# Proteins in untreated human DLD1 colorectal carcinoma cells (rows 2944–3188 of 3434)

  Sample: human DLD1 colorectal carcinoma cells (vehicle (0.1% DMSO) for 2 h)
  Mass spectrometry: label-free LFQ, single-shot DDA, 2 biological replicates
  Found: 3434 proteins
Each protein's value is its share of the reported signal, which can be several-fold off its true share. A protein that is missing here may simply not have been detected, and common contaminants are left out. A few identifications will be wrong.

gene,protein,share (ppm),seen_in
ALKBH5,RNA demethylase ALKBH5,7.9,2/2
CARMIL1,F-actin-uncapping protein LRRC16A,7.9,1/2
AQR,RNA helicase aquarius,7.9,1/2
POLR1F,DNA-directed RNA polymerase I subunit RPA43,7.9,2/2
POLR2G,DNA-directed RNA polymerase II subunit RPB7,7.9,1/2
PRKD2,Serine/threonine-protein kinase D2,7.9,2/2
AJUBA,LIM domain-containing protein ajuba,7.9,2/2
OVCA2,Esterase OVCA2,7.9,1/2
NFKBIB,NF-kappa-B inhibitor beta,7.9,2/2
AIFM2,Ferroptosis suppressor protein 1,7.9,1/2
ACSL1,Long-chain-fatty-acid--CoA ligase 1,7.8,1/2
DDAH2,Putative hydrolase DDAH2,7.8,1/2
LSM1,U6 snRNA-associated Sm-like protein LSm1,7.8,1/2
EIF4EBP1,Eukaryotic translation initiation factor 4E-binding protein 1,7.8,1/2
EGFR,Epidermal growth factor receptor,7.8,2/2
TRMT5,tRNA (guanine(37)-N(1))-methyltransferase,7.8,2/2
TSEN15,tRNA-splicing endonuclease subunit Sen15,7.8,1/2
FBXO22,F-box only protein 22,7.7,2/2
DTX2,Probable E3 ubiquitin-protein ligase DTX2,7.7,2/2
TP53,Cellular tumor antigen p53,7.7,1/2
DAD1,Dolichyl-diphosphooligosaccharide--protein glycosyltransferase subunit DAD1,7.7,1/2
CXCL5,C-X-C motif chemokine 5,7.7,1/2
OTUD6B,Deubiquitinase OTUD6B,7.6,1/2
TTC4,Tetratricopeptide repeat protein 4,7.6,1/2
MYD88,Myeloid differentiation primary response protein MyD88,7.6,2/2
PTGR3,Prostaglandin reductase 3,7.6,2/2
XRCC4,DNA repair protein XRCC4,7.6,2/2
CAMK2G,Calcium/calmodulin-dependent protein kinase type II subunit gamma,7.6,1/2
NAA30,N-alpha-acetyltransferase 30,7.6,2/2
SMAD4,Mothers against decapentaplegic homolog 4,7.5,1/2
COG7,Conserved oligomeric Golgi complex subunit 7,7.5,2/2
DTD1,D-aminoacyl-tRNA deacylase 1,7.5,1/2
GPATCH8,G patch domain-containing protein 8,7.5,2/2
HAGH,"Hydroxyacylglutathione hydrolase, mitochondrial",7.5,1/2
COIL,Coilin,7.5,1/2
EPN1,Epsin-1,7.4,2/2
RNF113A,E3 ubiquitin-protein ligase RNF113A,7.4,1/2
NUB1,NEDD8 ultimate buster 1,7.4,2/2
SFSWAP,"Splicing factor, suppressor of white-apricot homolog",7.4,2/2
CSTF2T,Cleavage stimulation factor subunit 2 tau variant,7.4,2/2
REPIN1,DNA-binding protein REPIN1,7.4,1/2
HPCAL1,Hippocalcin-like protein 1,7.4,1/2
ARHGEF5,Rho guanine nucleotide exchange factor 5,7.4,2/2
IGF2BP3,Insulin-like growth factor 2 mRNA-binding protein 3,7.3,2/2
ARFGEF1,Brefeldin A-inhibited guanine nucleotide-exchange protein 1,7.3,2/2
PHF14,PHD finger protein 14,7.3,2/2
GPX4,Phospholipid hydroperoxide glutathione peroxidase GPX4,7.3,1/2
ARL2,ADP-ribosylation factor-like protein 2,7.3,2/2
LBR,Delta(14)-sterol reductase LBR,7.3,1/2
HTT,Huntingtin,7.3,2/2
PLOD3,Multifunctional procollagen lysine hydroxylase and glycosyltransferase LH3,7.2,1/2
SCCPDH,Saccharopine dehydrogenase-like oxidoreductase,7.2,1/2
HAX1,HCLS1-associated protein X-1,7.2,2/2
BRK1,Protein BRICK1,7.2,1/2
ERLEC1,Endoplasmic reticulum lectin 1,7.2,2/2
TSPAN13,Tetraspanin-13,7.2,1/2
MFN2,Mitofusin-2,7.2,2/2
AK4,"Adenylate kinase 4, mitochondrial",7.1,1/2
MDN1,Midasin,7.1,1/2
LAMTOR2,Ragulator complex protein LAMTOR2,7.1,1/2
VIRMA,Protein virilizer homolog,7.1,2/2
CDC16,Cell division cycle protein 16 homolog,7.1,2/2
NT5C3A,Cytosolic 5'-nucleotidase 3A,7.1,1/2
GOLM1,Golgi membrane protein 1,7,1/2
RNF7,RING-box protein 2,7,2/2
NEDD4L,E3 ubiquitin-protein ligase NEDD4-like,7,1/2
DR1,Protein Dr1,7,1/2
MIS18A,Protein Mis18-alpha,7,2/2
ORC4,Origin recognition complex subunit 4,6.9,1/2
MOB2,MOB kinase activator 2,6.9,2/2
RBM34,RNA-binding protein 34,6.9,1/2
DNAJC19,Mitochondrial import inner membrane translocase subunit TIM14,6.9,1/2
ELP3,Elongator complex protein 3,6.9,1/2
IPO11,Importin-11,6.9,2/2
SLAIN2,SLAIN motif-containing protein 2,6.9,1/2
TGOLN2,Trans-Golgi network integral membrane protein 2,6.9,2/2
ATG5,Autophagy protein 5,6.8,1/2
PAAF1,Proteasomal ATPase-associated factor 1,6.8,1/2
SAAL1,Protein SAAL1,6.8,1/2
OXR1,Oxidation resistance protein 1,6.8,2/2
AURKA,Aurora kinase A,6.8,1/2
USP36,Ubiquitin carboxyl-terminal hydrolase 36,6.8,2/2
SCYL2,SCY1-like protein 2,6.7,1/2
PHLDA2,Pleckstrin homology-like domain family A member 2,6.7,1/2
NABP2,SOSS complex subunit B1,6.7,1/2
RBCK1,RanBP-type and C3HC4-type zinc finger-containing protein 1,6.7,2/2
VMP1,Vacuole membrane protein 1,6.7,2/2
AKAP1,"A-kinase anchor protein 1, mitochondrial",6.7,1/2
CPSF4,Cleavage and polyadenylation specificity factor subunit 4,6.7,1/2
PIK3C2A,Phosphatidylinositol 4-phosphate 3-kinase C2 domain-containing subunit alpha,6.7,2/2
CNOT3,CCR4-NOT transcription complex subunit 3,6.7,1/2
PKN1,Serine/threonine-protein kinase N1,6.7,1/2
CLU,Clusterin,6.7,1/2
MYO1E,Unconventional myosin-Ie,6.6,1/2
CREBBP,CREB-binding protein,6.6,2/2
TMEM30A,Cell cycle control protein 50A,6.6,2/2
WASL,Actin nucleation-promoting factor WASL,6.6,1/2
FOCAD,Focadhesin,6.6,2/2
PAXX,Protein PAXX,6.5,1/2
SLC35B2,Adenosine 3'-phospho 5'-phosphosulfate transporter 1,6.5,1/2
TERF2IP,Telomeric repeat-binding factor 2-interacting protein 1,6.5,1/2
EHMT2,Histone-lysine N-methyltransferase EHMT2,6.4,2/2
ALDH4A1,"Delta-1-pyrroline-5-carboxylate dehydrogenase, mitochondrial",6.4,1/2
ALDH6A1,"Methylmalonate-semialdehyde/malonate-semialdehyde dehydrogenase [acylating], mitochondrial",6.4,1/2
ATG16L1,Autophagy-related protein 16-1,6.4,2/2
TBC1D10B,TBC1 domain family member 10B,6.4,1/2
CDK7,Cyclin-dependent kinase 7,6.4,1/2
RUFY1,RUN and FYVE domain-containing protein 1,6.3,1/2
DOCK5,Dedicator of cytokinesis protein 5,6.3,1/2
ATE1,Arginyl-tRNA--protein transferase 1,6.3,1/2
COG5,Conserved oligomeric Golgi complex subunit 5,6.3,1/2
ACY1,Aminoacylase-1,6.3,1/2
SRP19,Signal recognition particle 19 kDa protein,6.3,1/2
RPAP2,Putative RNA polymerase II subunit B1 CTD phosphatase RPAP2,6.3,2/2
RABAC1,Prenylated Rab acceptor protein 1,6.2,1/2
MED29,Mediator of RNA polymerase II transcription subunit 29,6.2,2/2
MRPL57,Large ribosomal subunit protein mL63,6.2,1/2
TRAFD1,TRAF-type zinc finger domain-containing protein 1,6.2,1/2
CD320,CD320 antigen,6.2,2/2
RAB20,Ras-related protein Rab-20,6.1,1/2
MMAB,Corrinoid adenosyltransferase MMAB,6.1,2/2
DHRS7,Dehydrogenase/reductase SDR family member 7,6.1,1/2
PRNP,Major prion protein,6.1,1/2
GPHN,Gephyrin,6,1/2
CACTIN,Splicing factor Cactin,6,2/2
ZMYND8,MYND-type zinc finger-containing chromatin reader ZMYND8,6,1/2
ORC5,Origin recognition complex subunit 5,6,2/2
SMYD2,N-lysine methyltransferase SMYD2,6,2/2
CTDP1,RNA polymerase II subunit A C-terminal domain phosphatase,5.9,1/2
FTO,Alpha-ketoglutarate-dependent dioxygenase FTO,5.9,1/2
CIP2A,Protein CIP2A,5.9,2/2
LRSAM1,E3 ubiquitin-protein ligase LRSAM1,5.9,1/2
FCF1,rRNA-processing protein FCF1 homolog,5.9,1/2
SH3KBP1,SH3 domain-containing kinase-binding protein 1,5.9,1/2
PRMT7,Protein arginine N-methyltransferase 7,5.8,2/2
OXA1L,Mitochondrial inner membrane protein OXA1L,5.8,1/2
VAMP7,Vesicle-associated membrane protein 7,5.8,1/2
NAA20,N-alpha-acetyltransferase 20,5.8,1/2
MTA3,Metastasis-associated protein MTA3,5.8,2/2
TBPL1,TATA box-binding protein-like 1,5.8,1/2
BRD4,Bromodomain-containing protein 4,5.8,1/2
NECAP2,Adaptin ear-binding coat-associated protein 2,5.8,1/2
TMEM106B,Transmembrane protein 106B,5.8,2/2
MNAT1,CDK-activating kinase assembly factor MAT1,5.7,1/2
MTCH1,Mitochondrial carrier homolog 1,5.7,1/2
CD47,Leukocyte surface antigen CD47,5.7,1/2
ITPR2,"Inositol 1,4,5-trisphosphate-gated calcium channel ITPR2",5.7,1/2
GMIP,GEM-interacting protein,5.7,2/2
GFM2,"Ribosome-releasing factor 2, mitochondrial",5.7,2/2
TCEAL3,Transcription elongation factor A protein-like 3,5.6,2/2
WASHC4,WASH complex subunit 4,5.6,2/2
TIMM29,Mitochondrial import inner membrane translocase subunit Tim29,5.6,2/2
RPS19BP1,Active regulator of SIRT1,5.6,1/2
RTN4IP1,"NAD(P)H oxidoreductase RTN4IP1, mitochondrial",5.6,1/2
AGRN,Agrin,5.5,2/2
PPM1A,Protein phosphatase 1A,5.5,1/2
REL,Proto-oncogene c-Rel,5.5,2/2
NUDT12,NAD-capped RNA hydrolase NUDT12,5.5,1/2
SMC6,Structural maintenance of chromosomes protein 6,5.5,2/2
LRWD1,Leucine-rich repeat and WD repeat-containing protein 1,5.5,2/2
MLST8,Target of rapamycin complex subunit LST8,5.5,1/2
COMMD6,COMM domain-containing protein 6,5.5,1/2
FN1,Fibronectin,5.5,1/2
BORCS7,BLOC-1-related complex subunit 7,5.5,1/2
PUM2,Pumilio homolog 2,5.4,1/2
TERF2,Telomeric repeat-binding factor 2,5.4,2/2
PPP1R10,Serine/threonine-protein phosphatase 1 regulatory subunit 10,5.4,2/2
DMAC2L,"ATP synthase subunit s, mitochondrial",5.4,1/2
GTF2H2C/GTF2H2,General transcription factor IIH subunit 2-like protein,5.3,2/2
FOXRED1,FAD-dependent oxidoreductase domain-containing protein 1,5.3,1/2
AFDN,Afadin,5.3,1/2
XPO6,Exportin-6,5.3,1/2
DCAF16,DDB1- and CUL4-associated factor 16,5.3,1/2
MYH7B,Myosin-7B,5.3,1/2
STK38,Serine/threonine-protein kinase 38,5.3,2/2
ARL2BP,ADP-ribosylation factor-like protein 2-binding protein,5.3,1/2
PLK1,Serine/threonine-protein kinase PLK1,5.3,1/2
ELOVL1,Very long chain fatty acid elongase 1,5.2,1/2
AP1G2,AP-1 complex subunit gamma-like 2,5.2,1/2
FASTKD2,"FAST kinase domain-containing protein 2, mitochondrial",5.2,1/2
CDC34,Ubiquitin-conjugating enzyme E2 R1,5.2,1/2
TRAF2,TNF receptor-associated factor 2,5.2,1/2
RALBP1,RalA-binding protein 1,5.2,2/2
NOP9,Nucleolar protein 9,5.2,1/2
PFKFB2,"6-phosphofructo-2-kinase/fructose-2,6-bisphosphatase 2",5.1,1/2
EHMT1,Histone-lysine N-methyltransferase EHMT1,5.1,1/2
NME3,Nucleoside diphosphate kinase 3,5.1,1/2
SCRN2,Secernin-2,5.1,1/2
NUMB,Protein numb homolog,5,1/2
POF1B,Protein POF1B,5,2/2
STX3,Syntaxin-3,5,1/2
AKT1S1,Proline-rich AKT1 substrate 1,5,1/2
TBK1,Serine/threonine-protein kinase TBK1,5,1/2
ANAPC1,Anaphase-promoting complex subunit 1,5,1/2
RRAGC/RRAGD,Ras-related GTP-binding protein C,5,1/2
IVNS1ABP,Influenza virus NS1A-binding protein,5,1/2
NFIA,Nuclear factor 1 A-type,5,1/2
UACA,Uveal autoantigen with coiled-coil domains and ankyrin repeats,5,1/2
PDZD11,PDZ domain-containing protein 11,5,1/2
DOCK7,Dedicator of cytokinesis protein 7,5,1/2
CENPH,Centromere protein H,4.9,1/2
DDX55,ATP-dependent RNA helicase DDX55,4.9,2/2
ATPAF2,ATP synthase mitochondrial F1 complex assembly factor 2,4.9,1/2
BOLA3,BolA-like protein 3,4.9,1/2
EARS2,"Nondiscriminating glutamyl-tRNA synthetase EARS2, mitochondrial",4.9,1/2
MBLAC2,Acyl-coenzyme A thioesterase MBLAC2,4.9,2/2
EEFSEC,Selenocysteine-specific elongation factor,4.8,1/2
CCDC12,Coiled-coil domain-containing protein 12,4.8,1/2
PTK2,Focal adhesion kinase 1,4.8,1/2
TAMM41,"Phosphatidate cytidylyltransferase, mitochondrial",4.8,2/2
YIPF6,Protein YIPF6,4.8,1/2
IREB2,Iron-responsive element-binding protein 2,4.8,1/2
EXOC5,Exocyst complex component 5,4.8,1/2
METTL2B/METTL2A,tRNA N(3)-cytidine methyltransferase METTL2B,4.8,1/2
TOR1A,Torsin-1A,4.8,1/2
ERI3,ERI1 exoribonuclease 3,4.8,1/2
ZYG11B,Protein zyg-11 homolog B,4.7,2/2
DNAJB6,DnaJ homolog subfamily B member 6,4.7,1/2
PAK1IP1,p21-activated protein kinase-interacting protein 1,4.7,1/2
NSMCE2,E3 SUMO-protein ligase NSE2,4.7,1/2
CERT1,Ceramide transfer protein,4.7,1/2
PYROXD1,Pyridine nucleotide-disulfide oxidoreductase domain-containing protein 1,4.7,1/2
NFATC2IP,NFATC2-interacting protein,4.7,1/2
ZMYM2,Zinc finger MYM-type protein 2,4.7,1/2
ZC3H13,Zinc finger CCCH domain-containing protein 13,4.7,2/2
AAR2,Protein AAR2 homolog,4.7,1/2
PARD3,Partitioning defective 3 homolog,4.6,2/2
GATA6,Transcription factor GATA-6,4.6,1/2
SENP3,Sentrin-specific protease 3,4.6,1/2
SH3BP4,SH3 domain-binding protein 4,4.6,1/2
OSBPL3,Oxysterol-binding protein-related protein 3,4.5,1/2
NDC80,Kinetochore protein NDC80 homolog,4.5,2/2
PBRM1,Protein polybromo-1,4.5,1/2
AATF,Protein AATF,4.5,1/2
RPS6KA4,Ribosomal protein S6 kinase alpha-4,4.5,1/2
RBPJ,Recombining binding protein suppressor of hairless,4.5,1/2
EPHB2,Ephrin type-B receptor 2,4.5,1/2
TBCC,Tubulin-specific chaperone C,4.5,2/2
DHX37,Probable ATP-dependent RNA helicase DHX37,4.5,1/2
EHBP1,EH domain-binding protein 1,4.5,2/2
HAUS6,HAUS augmin-like complex subunit 6,4.5,1/2
ZFAND5,AN1-type zinc finger protein 5,4.5,1/2
VPS37B,Vacuolar protein sorting-associated protein 37B,4.5,1/2
COG2,Conserved oligomeric Golgi complex subunit 2,4.5,1/2
GTF2H4,General transcription factor IIH subunit 4,4.5,1/2